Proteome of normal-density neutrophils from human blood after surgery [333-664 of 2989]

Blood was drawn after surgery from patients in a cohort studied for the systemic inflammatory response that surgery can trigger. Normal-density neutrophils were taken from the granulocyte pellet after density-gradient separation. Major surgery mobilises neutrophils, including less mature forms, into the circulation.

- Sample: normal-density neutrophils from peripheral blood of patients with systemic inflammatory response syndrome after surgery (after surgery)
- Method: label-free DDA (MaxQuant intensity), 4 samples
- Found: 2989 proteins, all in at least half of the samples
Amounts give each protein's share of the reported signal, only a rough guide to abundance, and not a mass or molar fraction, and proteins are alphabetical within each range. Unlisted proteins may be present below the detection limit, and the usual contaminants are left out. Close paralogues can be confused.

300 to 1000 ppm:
{"Gene": "ACAP1", "Protein name": "Arf-GAP with coiled-coil, ANK repeat and PH domain-containing protein 1"}
{"Gene": "AGL", "Protein name": "Glycogen debranching enzyme"}
{"Gene": "AK2", "Protein name": "Adenylate kinase 2, mitochondrial"}
{"Gene": "AKR1A1", "Protein name": "Aldo-keto reductase family 1 member A1"}
{"Gene": "ANP32B", "Protein name": "Acidic leucine-rich nuclear phosphoprotein 32 family member B"}
{"Gene": "APBB1IP", "Protein name": "Amyloid beta A4 precursor protein-binding family B member 1-interacting protein"}
{"Gene": "ARHGAP25", "Protein name": "Rho GTPase-activating protein 25"}
{"Gene": "ARHGAP4", "Protein name": "Rho GTPase-activating protein 4"}
{"Gene": "ARHGAP45", "Protein name": "Rho GTPase-activating protein 45"}
{"Gene": "ARL8B", "Protein name": "ADP-ribosylation factor-like protein 8B"}
{"Gene": "ARPC5", "Protein name": "Actin-related protein 2/3 complex subunit 5"}
{"Gene": "ATG7", "Protein name": "Ubiquitin-like modifier-activating enzyme ATG7"}
{"Gene": "ATP5PD", "Protein name": "ATP synthase peripheral stalk subunit d, mitochondrial"}
{"Gene": "BID", "Protein name": "BH3-interacting domain death agonist"}
{"Gene": "C5AR1", "Protein name": "C5a anaphylatoxin chemotactic receptor 1"}
{"Gene": "CAND1", "Protein name": "Cullin-associated NEDD8-dissociated protein 1"}
{"Gene": "CCDC88B", "Protein name": "Coiled-coil domain-containing protein 88B"}
{"Gene": "CCT2", "Protein name": "T-complex protein 1 subunit beta"}
{"Gene": "CCT5", "Protein name": "T-complex protein 1 subunit epsilon"}
{"Gene": "CCT6A", "Protein name": "T-complex protein 1 subunit zeta"}
{"Gene": "CD177", "Protein name": "CD177 antigen"}
{"Gene": "CDA", "Protein name": "Cytidine deaminase"}
{"Gene": "CORO1C", "Protein name": "Coronin-1C"}
{"Gene": "CORO7", "Protein name": "Coronin-7"}
{"Gene": "CPPED1", "Protein name": "Serine/threonine-protein phosphatase CPPED1"}
{"Gene": "CR1", "Protein name": "Complement receptor type 1"}
{"Gene": "CRLF3", "Protein name": "Cytokine receptor-like factor 3"}
{"Gene": "CTSC", "Protein name": "Dipeptidyl peptidase 1"}
{"Gene": "CTSS", "Protein name": "Cathepsin S"}
{"Gene": "DBNL", "Protein name": "Drebrin-like protein"}
{"Gene": "DCTN1", "Protein name": "Dynactin subunit 1"}
{"Gene": "DHRS7", "Protein name": "Dehydrogenase/reductase SDR family member 7"}
{"Gene": "DOCK8", "Protein name": "Dedicator of cytokinesis protein 8"}
{"Gene": "ELMO1", "Protein name": "Engulfment and cell motility protein 1"}
{"Gene": "ERP29", "Protein name": "Endoplasmic reticulum resident protein 29"}
{"Gene": "EZR", "Protein name": "Ezrin"}
{"Gene": "FKBP1A", "Protein name": "Peptidyl-prolyl cis-trans isomerase FKBP1A"}
{"Gene": "GLRX", "Protein name": "Glutaredoxin-1"}
{"Gene": "GRK2", "Protein name": "Beta-adrenergic receptor kinase 1"}
{"Gene": "H1-10", "Protein name": "Histone H1.10"}
{"Gene": "HNRNPA0", "Protein name": "Heterogeneous nuclear ribonucleoprotein A0"}
{"Gene": "HNRNPC", "Protein name": "Heterogeneous nuclear ribonucleoproteins C1/C2"}
{"Gene": "HPRT1", "Protein name": "Hypoxanthine-guanine phosphoribosyltransferase"}
{"Gene": "HSD17B11", "Protein name": "Estradiol 17-beta-dehydrogenase 11"}
{"Gene": "HSPA4", "Protein name": "Heat shock 70 kDa protein 4"}
{"Gene": "HSPD1", "Protein name": "60 kDa heat shock protein, mitochondrial"}
{"Gene": "IDH1", "Protein name": "Isocitrate dehydrogenase [NADP] cytoplasmic"}
{"Gene": "ILF3", "Protein name": "Interleukin enhancer-binding factor 3"}
{"Gene": "ILK", "Protein name": "Scaffold protein ILK"}
{"Gene": "INPP5D", "Protein name": "Phosphatidylinositol 3,4,5-trisphosphate 5-phosphatase 1"}
{"Gene": "LARS1", "Protein name": "Leucine--tRNA ligase, cytoplasmic"}
{"Gene": "LASP1", "Protein name": "LIM and SH3 domain protein 1"}
{"Gene": "LGALS3", "Protein name": "Galectin-3"}
{"Gene": "LPCAT2", "Protein name": "Lysophosphatidylcholine acyltransferase 2"}
{"Gene": "LRRFIP1", "Protein name": "Leucine-rich repeat flightless-interacting protein 1"}
{"Gene": "MAPRE1", "Protein name": "Microtubule-associated protein RP/EB family member 1"}
{"Gene": "MYO18A", "Protein name": "Unconventional myosin-XVIIIa"}
{"Gene": "MYO1G", "Protein name": "Unconventional myosin-Ig"}
{"Gene": "NAPA", "Protein name": "Alpha-soluble NSF attachment protein"}
{"Gene": "NCL", "Protein name": "Nucleolin"}
{"Gene": "NLRC4", "Protein name": "NLR family CARD domain-containing protein 4"}
{"Gene": "NPM1", "Protein name": "Nucleophosmin"}
{"Gene": "OTUB1", "Protein name": "Ubiquitin thioesterase OTUB1"}
{"Gene": "PDIA4", "Protein name": "Protein disulfide-isomerase A4"}
{"Gene": "PDIA6", "Protein name": "Protein disulfide-isomerase A6"}
{"Gene": "PDXK", "Protein name": "Pyridoxal kinase"}
{"Gene": "PRCP", "Protein name": "Lysosomal Pro-X carboxypeptidase"}
{"Gene": "PRKAR1A", "Protein name": "cAMP-dependent protein kinase type I-alpha regulatory subunit"}
{"Gene": "PRKCSH", "Protein name": "Glucosidase 2 subunit beta"}
{"Gene": "PSMA6", "Protein name": "Proteasome subunit alpha type-6"}
{"Gene": "PSMA7", "Protein name": "Proteasome subunit alpha type-7"}
{"Gene": "PSMD2", "Protein name": "26S proteasome non-ATPase regulatory subunit 2"}
{"Gene": "PTK2B", "Protein name": "Protein-tyrosine kinase 2-beta"}
{"Gene": "PTPRJ", "Protein name": "Receptor-type tyrosine-protein phosphatase eta"}
{"Gene": "PTX3", "Protein name": "Pentraxin-related protein PTX3"}
{"Gene": "QSOX1", "Protein name": "Sulfhydryl oxidase 1"}
{"Gene": "RAB21", "Protein name": "Ras-related protein Rab-21"}
{"Gene": "RAB31", "Protein name": "Ras-related protein Rab-31"}
{"Gene": "RAB3D", "Protein name": "Ras-related protein Rab-3D"}
{"Gene": "RPN2", "Protein name": "Dolichyl-diphosphooligosaccharide--protein glycosyltransferase subunit 2"}
{"Gene": "S100A4", "Protein name": "Protein S100-A4"}
{"Gene": "SEPTIN7", "Protein name": "Septin-7"}
{"Gene": "SERPINB6", "Protein name": "Serpin B6"}
{"Gene": "SH3BGRL", "Protein name": "Adapter SH3BGRL"}
{"Gene": "SIGLEC5", "Protein name": "Sialic acid-binding Ig-like lectin 5"}
{"Gene": "SKAP2", "Protein name": "Src kinase-associated phosphoprotein 2"}
{"Gene": "SLC25A3", "Protein name": "Solute carrier family 25 member 3"}
{"Gene": "SMC3", "Protein name": "Structural maintenance of chromosomes protein 3"}
{"Gene": "SQOR", "Protein name": "Sulfide:quinone oxidoreductase, mitochondrial"}
{"Gene": "SRSF1", "Protein name": "Serine/arginine-rich splicing factor 1"}
{"Gene": "STIP1", "Protein name": "Stress-induced-phosphoprotein 1"}
{"Gene": "TCIRG1", "Protein name": "V-type proton ATPase 116 kDa subunit a 3"}
{"Gene": "TCN1", "Protein name": "Transcobalamin-1"}
{"Gene": "TUBB", "Protein name": "Tubulin beta chain"}
{"Gene": "UGGT1", "Protein name": "UDP-glucose:glycoprotein glucosyltransferase 1"}
{"Gene": "VAV1", "Protein name": "Proto-oncogene vav"}
{"Gene": "XPO1", "Protein name": "Exportin-1"}

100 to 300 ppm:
{"Gene name": "ACAP2", "Protein": "Arf-GAP with coiled-coil, ANK repeat and PH domain-containing protein 2"}
{"Gene name": "ACTR1A", "Protein": "Alpha-centractin"}
{"Gene name": "ADD1", "Protein": "Alpha-adducin"}
{"Gene name": "ALAD", "Protein": "Delta-aminolevulinic acid dehydratase"}
{"Gene name": "ALDH16A1", "Protein": "Aldehyde dehydrogenase family 16 member A1"}
{"Gene name": "ALDH3B1", "Protein": "Aldehyde dehydrogenase family 3 member B1"}
{"Gene name": "ANKRD44", "Protein": "Serine/threonine-protein phosphatase 6 regulatory ankyrin repeat subunit B"}
{"Gene name": "ANP32A", "Protein": "Acidic leucine-rich nuclear phosphoprotein 32 family member A"}
{"Gene name": "ANP32E", "Protein": "Acidic leucine-rich nuclear phosphoprotein 32 family member E"}
{"Gene name": "AP1M1", "Protein": "AP-1 complex subunit mu-1"}
{"Gene name": "AP2A1", "Protein": "AP-2 complex subunit alpha-1"}
{"Gene name": "APAF1", "Protein": "Apoptotic protease-activating factor 1"}
{"Gene name": "APEH", "Protein": "Acylamino-acid-releasing enzyme"}
{"Gene name": "APPL1", "Protein": "DCC-interacting protein 13-alpha"}
{"Gene name": "APRT", "Protein": "Adenine phosphoribosyltransferase"}
{"Gene name": "ARAP1", "Protein": "Arf-GAP with Rho-GAP domain, ANK repeat and PH domain-containing protein 1"}
{"Gene name": "ARCN1", "Protein": "Coatomer subunit delta"}
{"Gene name": "ARHGAP9", "Protein": "Rho GTPase-activating protein 9"}
{"Gene name": "ARHGEF6", "Protein": "Rho guanine nucleotide exchange factor 6"}
{"Gene name": "ARL6IP5", "Protein": "PRA1 family protein 3"}
{"Gene name": "ATG3", "Protein": "Ubiquitin-like-conjugating enzyme ATG3"}
{"Gene name": "ATP6V0D1", "Protein": "V-type proton ATPase subunit d 1"}
{"Gene name": "ATP6V1G1", "Protein": "V-type proton ATPase subunit G 1"}
{"Gene name": "BCAP31", "Protein": "B-cell receptor-associated protein 31"}
{"Gene name": "BIN2", "Protein": "Bridging integrator 2"}
{"Gene name": "BLVRA", "Protein": "Biliverdin reductase A"}
{"Gene name": "CAPZA2", "Protein": "F-actin-capping protein subunit alpha-2"}
{"Gene name": "CCT4", "Protein": "T-complex protein 1 subunit delta"}
{"Gene name": "CCT7", "Protein": "T-complex protein 1 subunit eta"}
{"Gene name": "CDC37", "Protein": "Hsp90 co-chaperone Cdc37"}
{"Gene name": "CEACAM8", "Protein": "Cell adhesion molecule CEACAM8"}
{"Gene name": "CKAP4", "Protein": "Cytoskeleton-associated protein 4"}
{"Gene name": "COPB1", "Protein": "Coatomer subunit beta"}
{"Gene name": "COPB2", "Protein": "Coatomer subunit beta'"}
{"Gene name": "CRISP3", "Protein": "Cysteine-rich secretory protein 3"}
{"Gene name": "CS", "Protein": "Citrate synthase, mitochondrial"}
{"Gene name": "CSE1L", "Protein": "Exportin-2"}
{"Gene name": "CSK", "Protein": "Tyrosine-protein kinase CSK"}
{"Gene name": "CTSA", "Protein": "Lysosomal protective protein"}
{"Gene name": "CTSD", "Protein": "Cathepsin D"}
{"Gene name": "CTSZ", "Protein": "Cathepsin Z"}
{"Gene name": "CWF19L1", "Protein": "CWF19-like protein 1"}
{"Gene name": "CYBA", "Protein": "Cytochrome b-245 light chain"}
{"Gene name": "DARS1", "Protein": "Aspartate--tRNA ligase, cytoplasmic"}
{"Gene name": "DBI", "Protein": "Acyl-CoA-binding protein"}
{"Gene name": "DDB1", "Protein": "DNA damage-binding protein 1"}
{"Gene name": "DDT/DDTL", "Protein": "D-dopachrome decarboxylase"}
{"Gene name": "DDX3X", "Protein": "ATP-dependent RNA helicase DDX3X"}
{"Gene name": "DEK", "Protein": "Protein DEK"}
{"Gene name": "DNMT1", "Protein": "DNA (cytosine-5)-methyltransferase 1"}
{"Gene name": "DPP3", "Protein": "Dipeptidyl peptidase 3"}
{"Gene name": "DPYSL2", "Protein": "Dihydropyrimidinase-related protein 2"}
{"Gene name": "EEF1D", "Protein": "Elongation factor 1-delta"}
{"Gene name": "EIF3A", "Protein": "Eukaryotic translation initiation factor 3 subunit A"}
{"Gene name": "EIF3B", "Protein": "Eukaryotic translation initiation factor 3 subunit B"}
{"Gene name": "EIF4A3", "Protein": "Eukaryotic initiation factor 4A-III"}
{"Gene name": "EIF5A/EIF5AL1", "Protein": "Eukaryotic translation initiation factor 5A-1"}
{"Gene name": "EPRS1", "Protein": "Bifunctional glutamate/proline--tRNA ligase"}
{"Gene name": "ERP44", "Protein": "Endoplasmic reticulum resident protein 44"}
{"Gene name": "EWSR1", "Protein": "RNA-binding protein EWS"}
{"Gene name": "FABP5", "Protein": "Fatty acid-binding protein 5"}
{"Gene name": "FCGR3B", "Protein": "Low affinity immunoglobulin gamma Fc region receptor III-B"}
{"Gene name": "FCN1", "Protein": "Ficolin-1"}
{"Gene name": "FEN1", "Protein": "Flap endonuclease 1"}
{"Gene name": "FES", "Protein": "Tyrosine-protein kinase Fes/Fps"}
{"Gene name": "FKBP15", "Protein": "FK506-binding protein 15"}
{"Gene name": "FNBP1", "Protein": "Formin-binding protein 1"}
{"Gene name": "GDI1", "Protein": "Rab GDP dissociation inhibitor alpha"}
{"Gene name": "GLUD1/GLUD2", "Protein": "Glutamate dehydrogenase 1, mitochondrial"}
{"Gene name": "GMIP", "Protein": "GEM-interacting protein"}
{"Gene name": "GNAI3", "Protein": "Guanine nucleotide-binding protein G(i) subunit alpha-3"}
{"Gene name": "GNAS", "Protein": "Guanine nucleotide-binding protein G(s) subunit alpha isoforms short"}
{"Gene name": "GNB2", "Protein": "Guanine nucleotide-binding protein G(I)/G(S)/G(T) subunit beta-2"}
{"Gene name": "GNG2", "Protein": "Guanine nucleotide-binding protein G(I)/G(S)/G(O) subunit gamma-2"}
{"Gene name": "GNS", "Protein": "N-acetylglucosamine-6-sulfatase"}
{"Gene name": "GRK6", "Protein": "G protein-coupled receptor kinase 6"}
{"Gene name": "GUSB", "Protein": "Beta-glucuronidase"}
{"Gene name": "H1-0", "Protein": "Histone H1.0"}
{"Gene name": "HADHB", "Protein": "Trifunctional enzyme subunit beta, mitochondrial"}
{"Gene name": "HEATR5B", "Protein": "HEAT repeat-containing protein 5B"}
{"Gene name": "HEBP2", "Protein": "Heme-binding protein 2"}
{"Gene name": "HEXA", "Protein": "Beta-hexosaminidase subunit alpha"}
{"Gene name": "HK1", "Protein": "Hexokinase-1"}
{"Gene name": "HLA-C", "Protein": "HLA class I histocompatibility antigen, C alpha chain"}
{"Gene name": "HNRNPF", "Protein": "Heterogeneous nuclear ribonucleoprotein F"}
{"Gene name": "HNRNPH1", "Protein": "Heterogeneous nuclear ribonucleoprotein H"}
{"Gene name": "HNRNPH3", "Protein": "Heterogeneous nuclear ribonucleoprotein H3"}
{"Gene name": "HNRNPR", "Protein": "Heterogeneous nuclear ribonucleoprotein R"}
{"Gene name": "HNRNPUL2", "Protein": "Heterogeneous nuclear ribonucleoprotein U-like protein 2"}
{"Gene name": "HVCN1", "Protein": "Voltage-gated hydrogen channel 1"}
{"Gene name": "IGF2R", "Protein": "Cation-independent mannose-6-phosphate receptor"}
{"Gene name": "IL16", "Protein": "Pro-interleukin-16"}
{"Gene name": "ILF2", "Protein": "Interleukin enhancer-binding factor 2"}
{"Gene name": "IMPA1", "Protein": "Inositol monophosphatase 1"}
{"Gene name": "IMPDH2", "Protein": "Inosine-5'-monophosphate dehydrogenase 2"}
{"Gene name": "KCNAB2", "Protein": "Voltage-gated potassium channel subunit beta-2"}
{"Gene name": "KCTD12", "Protein": "BTB/POZ domain-containing protein KCTD12"}
{"Gene name": "KHSRP", "Protein": "Far upstream element-binding protein 2"}
{"Gene name": "LMAN2", "Protein": "Vesicular integral-membrane protein VIP36"}
{"Gene name": "LRRK2", "Protein": "Leucine-rich repeat serine/threonine-protein kinase 2"}
{"Gene name": "LYN", "Protein": "Tyrosine-protein kinase Lyn"}
{"Gene name": "MAP2K3", "Protein": "Dual specificity mitogen-activated protein kinase kinase 3"}
{"Gene name": "MCEMP1", "Protein": "Mast cell-expressed membrane protein 1"}
{"Gene name": "ME2", "Protein": "NAD-dependent malic enzyme, mitochondrial"}
{"Gene name": "MICAL1", "Protein": "[F-actin]-monooxygenase MICAL1"}
{"Gene name": "MTHFD1", "Protein": "C-1-tetrahydrofolate synthase, cytoplasmic"}
{"Gene name": "MTPN", "Protein": "Myotrophin"}
{"Gene name": "MYADM", "Protein": "Myeloid-associated differentiation marker"}
{"Gene name": "MYH14", "Protein": "Myosin-14"}
{"Gene name": "MYL1/MYL3", "Protein": "Myosin light chain 1/3, skeletal muscle isoform"}
{"Gene name": "NADK", "Protein": "NAD kinase"}
{"Gene name": "NARS1", "Protein": "Asparagine--tRNA ligase, cytoplasmic"}
{"Gene name": "NCKAP1L", "Protein": "Nck-associated protein 1-like"}
{"Gene name": "NHERF1", "Protein": "Na(+)/H(+) exchange regulatory cofactor NHE-RF1"}
{"Gene name": "NIBAN1", "Protein": "Protein Niban 1"}
{"Gene name": "NMI", "Protein": "N-myc-interactor"}
{"Gene name": "NONO", "Protein": "Non-POU domain-containing octamer-binding protein"}
{"Gene name": "NPC2", "Protein": "NPC intracellular cholesterol transporter 2"}
{"Gene name": "NT5C2", "Protein": "Cytosolic purine 5'-nucleotidase"}
{"Gene name": "NUMA1", "Protein": "Nuclear mitotic apparatus protein 1"}
{"Gene name": "OLR1", "Protein": "Oxidized low-density lipoprotein receptor 1"}
{"Gene name": "OSBPL8", "Protein": "Oxysterol-binding protein-related protein 8"}
{"Gene name": "PA2G4", "Protein": "Proliferation-associated protein 2G4"}
{"Gene name": "PABPC1", "Protein": "Polyadenylate-binding protein 1"}
{"Gene name": "PACSIN2", "Protein": "Protein kinase C and casein kinase substrate in neurons protein 2"}
{"Gene name": "PAFAH1B1", "Protein": "Platelet-activating factor acetylhydrolase IB subunit beta"}
{"Gene name": "PARVG", "Protein": "Gamma-parvin"}
{"Gene name": "PCMT1", "Protein": "Protein-L-isoaspartate(D-aspartate) O-methyltransferase"}
{"Gene name": "PEBP1", "Protein": "Phosphatidylethanolamine-binding protein 1"}
{"Gene name": "PGLS", "Protein": "6-phosphogluconolactonase"}
{"Gene name": "PHB2", "Protein": "Prohibitin-2"}
{"Gene name": "PLEK", "Protein": "Pleckstrin"}
{"Gene name": "PLP2", "Protein": "Proteolipid protein 2"}
{"Gene name": "PLSCR1", "Protein": "Phospholipid scramblase 1"}
{"Gene name": "PML", "Protein": "Protein PML"}
{"Gene name": "PPA1", "Protein": "Inorganic pyrophosphatase"}
{"Gene name": "PPP1R12A", "Protein": "Protein phosphatase 1 regulatory subunit 12A"}
{"Gene name": "PPP2CA/PPP2CB", "Protein": "Serine/threonine-protein phosphatase 2A catalytic subunit alpha isoform"}
{"Gene name": "PPP2R5A", "Protein": "Serine/threonine-protein phosphatase 2A 56 kDa regulatory subunit alpha isoform"}
{"Gene name": "PPP3CA", "Protein": "Protein phosphatase 3 catalytic subunit alpha"}
{"Gene name": "PRDX3", "Protein": "Thioredoxin-dependent peroxide reductase, mitochondrial"}
{"Gene name": "PREX1", "Protein": "Phosphatidylinositol 3,4,5-trisphosphate-dependent Rac exchanger 1 protein"}
{"Gene name": "PRKACA", "Protein": "cAMP-dependent protein kinase catalytic subunit alpha"}
{"Gene name": "PRKCB", "Protein": "Protein kinase C beta type"}
{"Gene name": "PRPF8", "Protein": "Pre-mRNA-processing-splicing factor 8"}
{"Gene name": "PRSS57", "Protein": "Serine protease 57"}
{"Gene name": "PSMA4", "Protein": "Proteasome subunit alpha type-4"}
{"Gene name": "PSMA5", "Protein": "Proteasome subunit alpha type-5"}
{"Gene name": "PSMB1", "Protein": "Proteasome subunit beta type-1"}
{"Gene name": "PSMB2", "Protein": "Proteasome subunit beta type-2"}
{"Gene name": "PSMB3", "Protein": "Proteasome subunit beta type-3"}
{"Gene name": "PSMB8", "Protein": "Proteasome subunit beta type-8"}
{"Gene name": "PSMC6", "Protein": "26S proteasome regulatory subunit 10B"}
{"Gene name": "PSMD13", "Protein": "26S proteasome non-ATPase regulatory subunit 13"}
{"Gene name": "PSME2", "Protein": "Proteasome activator complex subunit 2"}
{"Gene name": "PTBP1", "Protein": "Polypyrimidine tract-binding protein 1"}
{"Gene name": "QPCT", "Protein": "Glutaminyl-peptide cyclotransferase"}
{"Gene name": "RAB10", "Protein": "Ras-related protein Rab-10"}
{"Gene name": "RAB14", "Protein": "Ras-related protein Rab-14"}
{"Gene name": "RAB2A", "Protein": "Ras-related protein Rab-2A"}
{"Gene name": "RAB6A/RAB6B", "Protein": "Ras-related protein Rab-6A"}
{"Gene name": "RACK1", "Protein": "Small ribosomal subunit protein RACK1"}
{"Gene name": "RALB", "Protein": "Ras-related protein Ral-B"}
{"Gene name": "RANBP1", "Protein": "Ran-specific GTPase-activating protein"}
{"Gene name": "RASSF2", "Protein": "Ras association domain-containing protein 2"}
{"Gene name": "RCC2", "Protein": "Protein RCC2"}
{"Gene name": "RCSD1", "Protein": "CapZ-interacting protein"}
{"Gene name": "RELA", "Protein": "Transcription factor p65"}
{"Gene name": "RNASET2", "Protein": "Ribonuclease T2"}
{"Gene name": "ROCK1", "Protein": "Rho-associated protein kinase 1"}
{"Gene name": "RP2", "Protein": "Protein XRP2"}
{"Gene name": "RPL6", "Protein": "Large ribosomal subunit protein eL6"}
{"Gene name": "RPL7", "Protein": "Large ribosomal subunit protein uL30"}
{"Gene name": "RPLP2", "Protein": "Large ribosomal subunit protein P2"}
{"Gene name": "RPS12", "Protein": "Small ribosomal subunit protein eS12"}
{"Gene name": "RPS2", "Protein": "Small ribosomal subunit protein uS5"}
{"Gene name": "RPS3", "Protein": "Small ribosomal subunit protein uS3"}
{"Gene name": "RPS3A", "Protein": "Small ribosomal subunit protein eS1"}
{"Gene name": "RPS6KA1", "Protein": "Ribosomal protein S6 kinase alpha-1"}
{"Gene name": "RPSA", "Protein": "Small ribosomal subunit protein uS2"}
{"Gene name": "SACM1L", "Protein": "Phosphatidylinositol-3-phosphatase SAC1"}
{"Gene name": "SAR1A", "Protein": "Small COPII coat GTPase SAR1A"}
{"Gene name": "SARS1", "Protein": "Serine--tRNA ligase, cytoplasmic"}
{"Gene name": "SDCBP", "Protein": "Syntenin-1"}
{"Gene name": "SEC31A", "Protein": "Protein transport protein Sec31A"}
{"Gene name": "SEPTIN6", "Protein": "Septin-6"}
{"Gene name": "SET", "Protein": "Protein SET"}
{"Gene name": "SF3B1", "Protein": "Splicing factor 3B subunit 1"}
{"Gene name": "SLC25A11", "Protein": "Mitochondrial 2-oxoglutarate/malate carrier protein"}
{"Gene name": "SLC25A24", "Protein": "Mitochondrial adenyl nucleotide antiporter SLC25A24"}
{"Gene name": "SLC44A2", "Protein": "Choline transporter-like protein 2"}
{"Gene name": "SMC1A", "Protein": "Structural maintenance of chromosomes protein 1A"}
{"Gene name": "SMCHD1", "Protein": "Structural maintenance of chromosomes flexible hinge domain-containing protein 1"}
{"Gene name": "SNRNP200", "Protein": "U5 small nuclear ribonucleoprotein 200 kDa helicase"}
{"Gene name": "SNRPD2", "Protein": "Small nuclear ribonucleoprotein Sm D2"}
{"Gene name": "SNX1", "Protein": "Sorting nexin-1"}
{"Gene name": "SNX3", "Protein": "Sorting nexin-3"}
{"Gene name": "SOD2", "Protein": "Superoxide dismutase [Mn], mitochondrial"}
{"Gene name": "SORL1", "Protein": "Sortilin-related receptor"}
{"Gene name": "STAT2", "Protein": "Signal transducer and activator of transcription 2"}
{"Gene name": "STAT5B", "Protein": "Signal transducer and activator of transcription 5B"}
{"Gene name": "STK10", "Protein": "Serine/threonine-protein kinase 10"}
{"Gene name": "SULT1A1/SULT1A2/SULT1A4/…", "Protein": "Sulfotransferase 1A1"}
{"Gene name": "SURF4", "Protein": "Surfeit locus protein 4"}
{"Gene name": "TARS1", "Protein": "Threonine--tRNA ligase 1, cytoplasmic"}
{"Gene name": "TCP1", "Protein": "T-complex protein 1 subunit alpha"}
{"Gene name": "TES", "Protein": "Testin"}
{"Gene name": "TKFC", "Protein": "Triokinase/FMN cyclase"}
{"Gene name": "TMOD3", "Protein": "Tropomodulin-3"}
{"Gene name": "TMPO", "Protein": "Lamina-associated polypeptide 2, isoforms beta/gamma"}
{"Gene name": "TMX1", "Protein": "Thioredoxin-related transmembrane protein 1"}
{"Gene name": "TNPO1", "Protein": "Transportin-1"}
{"Gene name": "TOP1", "Protein": "DNA topoisomerase 1"}
{"Gene name": "TOP2B", "Protein": "DNA topoisomerase 2-beta"}
{"Gene name": "TOR1AIP1", "Protein": "Torsin-1A-interacting protein 1"}
{"Gene name": "TPT1", "Protein": "Translationally-controlled tumor protein"}
{"Gene name": "TSN", "Protein": "Translin"}
{"Gene name": "TTLL12", "Protein": "Tubulin--tyrosine ligase-like protein 12"}
{"Gene name": "TUBA4A", "Protein": "Tubulin alpha-4A chain"}
{"Gene name": "TUFM", "Protein": "Elongation factor Tu, mitochondrial"}
{"Gene name": "TYMP", "Protein": "Thymidine phosphorylase"}
{"Gene name": "UBA6", "Protein": "Ubiquitin-like modifier-activating enzyme 6"}
{"Gene name": "UBE2I", "Protein": "SUMO-conjugating enzyme UBC9"}
{"Gene name": "UBE2V2", "Protein": "Ubiquitin-conjugating enzyme E2 variant 2"}
{"Gene name": "USO1", "Protein": "General vesicular transport factor p115"}
{"Gene name": "USP15", "Protein": "Ubiquitin carboxyl-terminal hydrolase 15"}
{"Gene name": "USP47", "Protein": "Ubiquitin carboxyl-terminal hydrolase 47"}
{"Gene name": "USP5", "Protein": "Ubiquitin carboxyl-terminal hydrolase 5"}
{"Gene name": "VAMP8", "Protein": "Vesicle-associated membrane protein 8"}
{"Gene name": "VDAC1", "Protein": "Non-selective voltage-gated ion channel VDAC1"}
{"Gene name": "VNN2", "Protein": "Pantetheine hydrolase VNN2"}
{"Gene name": "VPS26A", "Protein": "Vacuolar protein sorting-associated protein 26A"}
{"Gene name": "WARS1", "Protein": "Tryptophan--tRNA ligase, cytoplasmic"}
{"Gene name": "YARS1", "Protein": "Tyrosine--tRNA ligase, cytoplasmic"}
{"Gene name": "YWHAG", "Protein": "14-3-3 protein gamma"}